Title: Bacillus subtilis yccF (Uncharacterized protein YccF)

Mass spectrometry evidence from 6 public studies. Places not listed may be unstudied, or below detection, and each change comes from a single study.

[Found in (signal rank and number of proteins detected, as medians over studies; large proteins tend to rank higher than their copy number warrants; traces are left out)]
cultured cells [no. 360 of 1700 (5 studies, 200 to 1100)]
pellicle biofilm [no. 810 of 2500 (1 study)]

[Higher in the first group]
Bacillus subtilis 168 cells grown in LB | ymcA deletion vs wild type, late exponential phase | 2.2× (n=4)
Bacillus subtilis 168 cells grown in LB | ymcA deletion vs (p)ppGpp0 parent, late exponential phase | 2× (n=4)

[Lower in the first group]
Bacillus subtilis PY79 cells with clean deletion of rsbRA-rsbS and all other stressosome components | 3% ethanol (60 min) vs untreated, in stressosome deletion strain | 1.6× (n=3)
Bacillus subtilis cultures grown in LB medium at 37 °C | 30 min at 54 °C vs before heat shock, wild type | 1.9× (n=3)
Bacillus subtilis cultures grown in LB medium at 37 °C | 60 min at 54 °C vs before heat shock, wild type | 4.5× (n=3)
Bacillus subtilis cultures grown in LB medium at 37 °C | 30 min at 54 °C vs before heat shock, ymcA deletion | 1.7× (n=3)
Bacillus subtilis cultures grown in LB medium at 37 °C | 60 min at 54 °C vs before heat shock, ymcA deletion | 3.4× (n=3)
Bacillus subtilis 168 cells grown in LB | transition phase vs late exponential phase, wild type | 2.6× (n=4)
Bacillus subtilis 168 cells grown in LB | transition phase vs late exponential phase, ymcA deletion | 1.9× (n=4)
pellicle biofilm of Bacillus subtilis NCIB 3610 | 20 h vs 8 h of biofilm growth | 5.2× (n=3)
pellicle biofilm of Bacillus subtilis NCIB 3610 | 32 h vs 8 h of biofilm growth | 6.5× (n=3)